**AP complex subunit sigma (AP2S1) in Equus caballus [A0A5F5PTE4]**

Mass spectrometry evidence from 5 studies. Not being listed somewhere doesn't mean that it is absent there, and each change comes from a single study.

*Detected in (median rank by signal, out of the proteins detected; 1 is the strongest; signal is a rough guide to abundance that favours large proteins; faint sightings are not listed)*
* endometrium — rank 610 of 2000 (1 study)
* deep digital flexor tendon — rank 1200 of 3900 (1 study)
* common digital extensor tendon — rank 1300 of 3800 (1 study)
* articular cartilage — rank 1100 of 3000 (1 study)
* superficial digital flexor tendon — rank 1500 of 4600 (1 study)
* left atrium — rank 1100 of 2500 (1 study)
* myofibroblasts — rank 2200 of 3200 (1 study)